**AK1, Adenylate kinase 1, Macaca mulatta**

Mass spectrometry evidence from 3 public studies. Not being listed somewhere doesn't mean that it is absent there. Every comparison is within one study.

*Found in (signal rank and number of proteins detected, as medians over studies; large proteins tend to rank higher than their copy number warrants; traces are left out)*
  primary visual cortex: no. 220 of 1200 (1 study)
  entorhinal cortex: no. 230 of 1300 (1 study)
  seminal plasma: no. 310 of 1600 (1 study)
  dorsolateral prefrontal cortex: no. 320 of 1100 (1 study)

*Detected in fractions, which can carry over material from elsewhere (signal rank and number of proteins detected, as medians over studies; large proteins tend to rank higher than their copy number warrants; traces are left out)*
  prefrontal cortex, heat-stable fraction: no. 110 of 1200 (1 study)